Title: rpsE – Small ribosomal subunit protein uS5, Enterococcus faecalis

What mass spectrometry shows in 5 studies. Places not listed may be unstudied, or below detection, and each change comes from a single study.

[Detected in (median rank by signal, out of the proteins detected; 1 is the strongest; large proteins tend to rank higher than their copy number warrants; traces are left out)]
biofilm (Proteus mirabilis with Enterococcus faecalis) — rank 50 of 5000 (1 study)
cultured cells — rank 78 of 1700 (3 studies, 25 to 170)

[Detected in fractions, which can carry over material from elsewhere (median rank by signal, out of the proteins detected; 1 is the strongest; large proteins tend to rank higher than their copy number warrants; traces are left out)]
cultured cells, soluble fraction — rank 19 of 1500 (1 study)